# Trypanosoma cruzi Tc00.1047053503715.30 (Small GTP-binding protein Rab1, putative)

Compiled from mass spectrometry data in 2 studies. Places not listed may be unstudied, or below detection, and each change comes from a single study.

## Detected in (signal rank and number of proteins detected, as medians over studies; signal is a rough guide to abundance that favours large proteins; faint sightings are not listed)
epimastigotes	no. 340 of 7500 (1 study)
trypomastigotes	no. 240 of 3400 (1 study)
cultured cells	no. 200 of 1900 (1 study)
amastigotes	no. 330 of 4700 (1 study)